== SDH7 Succinate dehydrogenase subunit 7, mitochondrial in Oryza sativa ==

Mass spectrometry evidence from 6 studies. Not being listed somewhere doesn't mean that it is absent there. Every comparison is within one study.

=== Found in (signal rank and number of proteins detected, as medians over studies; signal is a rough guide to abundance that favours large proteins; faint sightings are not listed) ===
- seed | no. 1300 of 6000 (1 study)
- leaf | no. 2200 of 6200 (5 studies, 850 to 3800)
- seedling | no. 2700 of 4200 (1 study)

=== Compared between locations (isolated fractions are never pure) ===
- seed vs leaf, in Oryza sativa: 4.1-fold higher (n=3)